# tgm1l4 Transglutaminase 1-like 4, Danio rerio

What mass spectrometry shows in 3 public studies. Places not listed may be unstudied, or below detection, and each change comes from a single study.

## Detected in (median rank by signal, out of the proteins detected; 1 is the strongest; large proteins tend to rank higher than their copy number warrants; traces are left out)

- larva	rank 1300 of 6000 (1 study)
- embryo	rank 2400 of 7700 (1 study)
- larval trunk	rank 3800 of 5700 (1 study)